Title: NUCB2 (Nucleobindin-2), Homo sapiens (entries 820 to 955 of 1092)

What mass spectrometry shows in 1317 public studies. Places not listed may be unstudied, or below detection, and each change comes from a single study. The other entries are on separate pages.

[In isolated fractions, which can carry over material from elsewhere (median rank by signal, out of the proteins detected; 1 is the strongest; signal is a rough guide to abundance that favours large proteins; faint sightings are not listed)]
- liver, microsomes  #750 of 3800 (1 study)
- HEK293T cells, mitochondria  #660 of 2900 (1 study)
- MDA-MB-231 cells, culture medium  #680 of 3000 (1 study)
- retina, RIPA buffer extract  #840 of 4600 (1 study)
- HEK293T cells, extracellular vesicles  #820 of 4200 (1 study)
- SH-SY5Y cells, cell surface  #620 of 2300 (1 study)
- HCT116 cells, membranes  #800 of 3800 (1 study)
- lung adenocarcinoma cell lines, membranes  #620 of 2200 (1 study)
- trophectoderm stem cells, nanovesicles  #610 of 2100 (1 study)
- KG-1a cells, SMA-resistant membranes  #710 of 2700 (1 study)
- Kelly cells, plasma membrane  #830 of 3400 (1 study)
- K562 cells, lysosomal insoluble fraction  #860 of 3600 (1 study)
- BxPC-3 cells, culture medium  #740 of 2600 (1 study)
- U2OS cells, mitochondrial membranes  #890 of 3600 (1 study)
- fibroblasts, mitochondria-enriched membranes  #820 of 3100 (1 study)
- SW480 cells, culture medium  #1100 of 5100 (1 study)
- LS1034 cells, culture medium  #1200 of 5700 (1 study)
- hippocampus, RIPA buffer extract  #1000 of 4200 (1 study)
- NGP cells, plasma membrane  #1200 of 5500 (1 study)
- LAPC-4 cells, extracellular vesicles  #1300 of 5600 (1 study)
- fibroblasts, cytosol (Homo sapiens with Murine respirovirus)  #1400 of 5900 (1 study)
- fibroblasts, cytosol  #1500 of 6100 (1 study)

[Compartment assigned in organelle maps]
- endoplasmic reticulum  MRC-5 cells, fibroblasts, THP-1 cells

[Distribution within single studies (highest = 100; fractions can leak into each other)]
- HCC1419 cells 100, HCC38 cells 52, MDA-MB-157 cells 47, T47D cells 46, down to SUM149PT cells 22
- SUM185PE cells 100, MDA-MB-231 cells 40, HCC1937 cells 40, MDA-MB-453 cells 39, down to HCC2157 cells 17
- cortical neurons 100, neural progenitor cells 68, induced pluripotent stem cells 23
- foreskin fibroblasts 100, embryoid bodies 40, induced pluripotent stem cells 26
- RKO cells 100, induced pluripotent stem cells 45, HT-29 cells 26
- foreskin fibroblasts 100, embryoid bodies 50, embryonic stem cells 42
- foreskin fibroblasts 100, embryoid bodies 57, embryonic stem cells 43
- TOM-1 cells cell surface 100, SUP-B15 cells cell surface 82, BV-173 cells cell surface 46, SEM cells cell surface 40, down to EBV B lymphoblastoid cells cell surface 1
- dermal fibroblasts culture medium 100, adipose-derived mesenchymal stromal cells culture medium 79, adipose-derived mesenchymal stromal cells extracellular vesicles 7, dermal fibroblasts extracellular vesicles 3
- ML-2 cells 100, HL-60 cells 90, Mono-Mac-6 cells 74, NB4 cells 65, down to SD-1 cells 2
- SK-MEL-1 cells 100, RPMI-7951 cells 90, SH-4 cells 84, SK-MEL-3 cells 83, down to A375 cells 36
- TT cells 100, COR-L24 cells 44, SU.86.86 cells 40, KYSE-270 cells 25
- foreskin fibroblasts 100, 2102Ep cells 15, embryonic stem cells 12
- fractions of trophectoderm stem cells: nanovesicles 100, whole 79, extracellular vesicles 28
- Jurkat cells 100, SK-N-AS cells 52, CAL-33 cells 37, HEK293T cells 33
- stromal vascular fraction 100, white adipose tissue 51, adipocytes 42
- RPE1 cells 100, U2OS cells 56, HEK293T cells 50, HCT116 cells 37
- SNU-387 cells 100, HLE cells 38, HepG2 cells 32, HLF cells 29, down to HuH-1 cells 7
- MCF7 cells 100, Jurkat cells 80, K562 cells 62, A431 cells 59, down to SK-MEL-147 cells 12
- MIA PaCa-2 cells 100, SW1990 cells 99, Panc 10.05 cells 63, AsPC-1 cells 60, down to HPAC cells 24
- SNU-387 cells 100, HLE cells 39, HepG2 cells 32, HLF cells 29, down to HuH-1 cells 7
- NCI-H1437 cells culture medium 100, NCI-H1975 cells culture medium 96, NCI-H23 cells culture medium 23
- GIN31 cells membranes 100, GIN8 cells membranes 60, GIN28 cells membranes 48, astrocytes membranes 18
- OVSAHO cells 100, SK-OV-3 cells 62, CaOV3 cells 59, A2780 cells 56, down to KURAMOCHI cells 21
- fractions of neural stem cells: cytosol 100, whole 84, nucleus 33
- BT-549 cells 100, MDA-MB-231 cells 46, MCF10A cells 5
- fractions of HEK293T cells: REEP5-positive ER membrane vesicles 100, microsomes 53, whole 16
- fractions of HEK293T cells: SEC61b-positive ER membrane vesicles 100, microsomes 56, whole 22
- fractions of MDA-MB-231 cells: large extracellular vesicles 100, motile vesicles 63, blebbisomes 35, small extracellular vesicles 12

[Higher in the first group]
- PeS-9 (4 µM, 48 h) vs DMSO vehicle — human 22Rv1 prostate cancer cells — 1.5x (n=3)
- 22Rv1 prostate cancer cells vs benign RWPE-1 cells, both in MEM — human 22Rv1 prostate cancer cells vs human RWPE-1 benign prostate epithelial cells — 1.5x (n=3)
- tunicamycin vs untreated, in parental cells — human A375 melanoma cells — quantified only in parental tunicamycin (n=3, technical repeats)
- vemurafenib (24 h) vs untreated — human A375 melanoma cells — 1.9x (n=3)
- doxycycline-induced EWSR1-FLI1 knockdown vs untreated — human A673 Ewing sarcoma cells with doxycycline-inducible EWSR1-FLI1 shRNA — 2.8x (n=3)
- about 31-33 weeks vs about 20 weeks of gestation — albumin-depleted amniotic fluid from pregnant women — 2.1x (n=7)
- about 31-33 weeks vs about 26 weeks of gestation — albumin-depleted amniotic fluid from pregnant women — 1.8x (n=7)
- term vs second trimester gestation — extracellular vesicles isolated from human amniotic fluid — 8.9x (n=6)
- Crohn's disease affected area vs control — ascending colon biopsies from pediatric patients — 2.3x (n=32)
- ulcerative colitis affected area vs control — ascending colon biopsies from pediatric patients — 2.8x (n=30)
- Crohn's disease affected area vs non-affected area — ascending colon biopsies from pediatric patients — 2.1x (n=32)
- EBV infection (4 days) vs uninfected — primary B cells isolated from human peripheral blood and cultured — 1.7x (n=3)
- EBV infection (7 days) vs uninfected — primary B cells isolated from human peripheral blood and cultured — 3.2x (n=3)
- EBV infection (14 days) vs uninfected — primary B cells isolated from human peripheral blood and cultured — 5x (n=3)
- EBV infection (28 days) vs uninfected — primary B cells isolated from human peripheral blood and cultured — 5.8x (n=3)
- triple-negative breast tumor vs matched adjacent non-tumor tissue — surgically resected breast tissue from patients with triple-negative breast cancer — 1.7x (n=9)
- 20 µM E2 vs untreated — human BT474 breast cancer cells — 2.1x (n=4)
- BT-549 triple-negative breast cancer cells vs non-tumorigenic MCF-10A cells — human BT-549 breast cancer cells vs human MCF-10A breast epithelial cells — 16x (n=9)
- TWS119 (7 µmol/L) vs DMSO — chronically stimulated human primary CD8+ T cells expanded in culture — 1.5x (n=3)
- embryoid bodies vs iPSCs — embryoid bodies differentiated from human hi12 iPSCs vs human hi12 induced pluripotent stem cells — 1.5x (n=3)
- YRDC knockdown vs control knockdown, both in high threonine medium — human GSC456 glioblastoma stem cells — 1.5x (n=4)
- MRPS27 knockout vs wild type — human HEK293 cells — 2.1x (n=4)
- day 12 of hepatogenic differentiation vs day 0 undifferentiated — human induced pluripotent stem cells undergoing hepatogenic differentiation — 3.5x (n=4)
- day 20 of HC3X differentiation vs day 0 undifferentiated — human induced pluripotent stem cells undergoing hepatogenic differentiation — 2.3x (n=4)
- vaccinia virus infection (18 h) vs mock — human HFFF-TERT fibroblasts, cell-surface glycoprotein enrichment — 2.1x (n=2)
- HCMV lacking UL148 and UL148D vs wild-type HCMV — cell surface of human HF-TERT fibroblasts infected with HCMV for 72 h — 1.8x (n=2)
- PHLDA1 silencing vs control shRNA — human IMR-32 neuroblastoma cells stably transduced with shRNA lentivirus — 1.7x (n=5)
- Ngn2-induced neurons (18 days) vs hiPSCs — human hiPSC-derived Ngn2-induced neurons vs human hiPSCs — 1.7x (n=2)
- day 1 vs day 0 of neuronal differentiation — H9 human embryonic stem cells differentiating into induced neurons by NGN2 induction — 2.3x (n=2)
- day 2 vs day 0 of neuronal differentiation — H9 human embryonic stem cells differentiating into induced neurons by NGN2 induction — 2.3x (n=2)
- day 4 vs day 0 of neuronal differentiation — H9 human embryonic stem cells differentiating into induced neurons by NGN2 induction — 2.5x (n=2)
- day 6 vs day 0 of neuronal differentiation — H9 human embryonic stem cells differentiating into induced neurons by NGN2 induction — 3.1x (n=2); this study has 3 more such comparisons
- 9 days of differentiation vs undifferentiated iPSCs — human iPSC-derived NGN2-induced glial-free excitatory neurons (igNeurons) differentiated from iPSCs — 1.6x (n=3)
- day 40 neurons vs undifferentiated iPSCs — human iPSC-derived NGN2-induced glial-free excitatory neurons (igNeurons) differentiated from iPSCs — 1.7x (n=3)
- day 7 of neuronal induction vs undifferentiated iPSCs — human iPSC-derived cells carrying doxycycline-inducible NGN2, cultured feeder-free — 1.8x (n=3)
- day 14 of neuronal induction vs undifferentiated iPSCs — human iPSC-derived cells carrying doxycycline-inducible NGN2, cultured feeder-free — 1.9x (n=3)
- JC polyomavirus infection (day 14) vs mock infection — small extracellular vesicles from the supernatant of human iPSC-derived astrocytes — 2.6x (n=4)
- JC polyomavirus infection (day 21) vs mock infection — small extracellular vesicles from the supernatant of human iPSC-derived astrocytes — 4.9x (n=4)
- JC polyomavirus infection (day 28) vs mock infection — small extracellular vesicles from the supernatant of human iPSC-derived astrocytes — 4.6x (n=4)
- HTT antisense oligonucleotide vs non-targeting control antisense oligonucleotide — human iPSC-derived cortical neurons — 7.1x (n=5)
- day 17 of differentiation vs day 0 — human induced pluripotent stem cells differentiated into keratinocytes in culture — 1.8x (n=5)
- day 4 of differentiation vs day 0 iPSCs — human Ff-I01 iPSCs differentiated into hepatocyte-like cells in 2D culture — 1.7x (n=2)
- day 7 of differentiation vs day 0 iPSCs — human Ff-I01 iPSCs differentiated into hepatocyte-like cells in 2D culture — 2.4x (n=3)
- day 9 of differentiation vs day 0 iPSCs — human Ff-I01 iPSCs differentiated into hepatocyte-like cells in 2D culture — 2.6x (n=3)
- day 11 of differentiation vs day 0 iPSCs — human Ff-I01 iPSCs differentiated into hepatocyte-like cells in 2D culture — 2.5x (n=3); this study has 3 more such comparisons
- apical-out suspension culture vs Matrigel culture, both in differentiation medium for 6 days — human jejunal enteroids derived from adult stem cells — 1.6x (n=4)
- PMA vs untreated, in SNORD127-inactivated cells — human K562 cells with SNORD127 gene inactivated — 1.6x (n=3)
- hepatocellular carcinoma tumor vs adjacent non-tumor tissue — liver tissue from patients with hepatocellular carcinoma — 1.7x (n=124)
- hepatocellular carcinoma tumor vs adjacent non-tumorous liver — immune cell-depleted cell pellets (tumor, hepatocyte and stromal cells) from liver tissue of patients with hepatocellular carcinoma — 2.2x (n=29)
- apalutamide-resistant vs parental — human LNCaP prostate cancer cells grown as 3D organoids in matrix — 1.8x (n=4)
- LNCaP prostate cancer cells vs benign RWPE-1 cells, both in MEM — human LNCaP prostate cancer cells vs human RWPE-1 benign prostate epithelial cells — 1.8x (n=3)
- 10 nM R1881 vs ethanol vehicle — human LNCaP cells grown in charcoal-stripped serum medium — 1.5x (n=3)
- day 15 of differentiation vs day 0, wild type — human LUHMES cells differentiated towards neurons in culture — 3.3x (n=3)
- idiopathic pulmonary fibrosis vs control — lung tissue biopsies from adult patients — 1.7x (n=11)
- lung adenocarcinoma vs matched adjacent normal lung — surgically resected lung tissue from lung adenocarcinoma patients — 2x (n=22)
- lung tumor vs normal tumor-adjacent tissue — lung tissue of non-small cell lung cancer patients — 1.5x (n=25)
- fibrotic honeycomb airways vs non-fibrotic control airways — airway cells laser-microdissected from human lung tissue sections — 2.2x (n=6)
- TGF-β1 (10 days) vs untreated — human MCF10A cells — 2.5x (n=2)
- co-culture with neural progenitor cells vs spheroids alone — human MCF-7 breast cancer cells FACS-sorted from 3D spheroids — 1.6x (n=4)
- STARD7 shRNA knockdown vs control shRNA — human MCF7 breast cancer cells — 2.2x (n=3)
- MDA-MB-231 triple-negative breast cancer cells vs non-tumorigenic MCF-10A cells — human MDA-MB-231 breast cancer cells vs human MCF-10A breast epithelial cells — 7.1x (n=9)
- E14 (1 µM, 18 h) vs DMSO — human MM.1S multiple myeloma cells — 2.6x (n=4)
- CAF-induced MDSC vs immature dendritic cells — monocyte-derived myeloid cells from healthy human blood donors — 3.1x (n=3)
- TGFb1 (20 ng/ml, 5 h) vs untreated, both with control siRNA — conditioned medium of immortalized Duchenne muscular dystrophy human myotubes — 1.8x (n=3)
- neural progenitor cells vs pluripotent stem cells — neural progenitor cells differentiated from human induced pluripotent stem cells vs human induced pluripotent stem cells — 3x (n=6)
- DOT1L inhibitor plus EZH2 inhibitor vs DMSO — human OCI-Ly8 diffuse large B cell lymphoma cells — 1.6x (n=4)
- BCL2 inhibitor (72 h) vs DMSO — human high-grade serous ovarian cancer cells — 2x (n=3)
- day 59 duct-like organoids vs day 13 pancreatic progenitors — pancreatic cells differentiated in vitro from human embryonic stem cell line HUES8 — 1.5x (n=3)
- 5 uM brequinar (7 days) vs DMSO — human PaTu-8902 pancreatic cancer cells — 1.3x (n=3)
- 5 uM brequinar (24 h) vs DMSO — human PaTu-8988T pancreatic cancer cells — 1.6x (n=3)
- β-boswellic acid (50 µM, 48 h) vs untreated — human PC-3 prostate cancer cells — 1.6x (n=3)
- doxycycline-induced EWSR1-FLI1 knockdown vs untreated — human RD-ES Ewing sarcoma cells with doxycycline-inducible EWSR1-FLI1 shRNA — 1.7x (n=3)
- day 3 vs day 0 of neuronal induction, 2D culture — human ReNcell neural stem cells differentiated into neurons — 1.3x (n=2)
- palbociclib 6 days vs 2 days — human RPE1 cells arrested in G1 with palbociclib — 1.4x (n=3)
- 6 months after non-surgical periodontal treatment vs before treatment — saliva of adults with stage III grade C periodontitis — 2.1x (n=10)
- 10 µM TBBPA vs DMSO (8 days) — in vitro differentiated human SGBS adipocytes — 5.7x (n=4)
- 10 µM TCBPA vs DMSO (8 days) — in vitro differentiated human SGBS adipocytes — 2.3x (n=4)
- retinoic acid (7 days) vs vehicle — human SH-SY5Y neuroblastoma cells — 1.6x (n=3)
- FT671 vs DMSO, undifferentiated — human SH-SY5Y neuroblastoma cells — 2.5x (n=3)
- retinoic acid in 10% FBS for 6 days vs undifferentiated — human SH-SY5Y neuroblastoma cells — 2.5x (n=3)
- retinoic acid then retinoic acid plus TPA in 10% FBS for 6 days vs undifferentiated — human SH-SY5Y neuroblastoma cells — 3x (n=3)
- retinoic acid in 3% FBS for 6 days vs undifferentiated — human SH-SY5Y neuroblastoma cells — 2x (n=3)
- retinoic acid then retinoic acid plus TPA in 3% FBS for 6 days vs undifferentiated — human SH-SY5Y neuroblastoma cells — 2.5x (n=3)
- FB23-2 (8 µM, 24 h) vs DMSO — patient-derived SU-DIPGXIII diffuse midline glioma cells — 2.3x (n=3)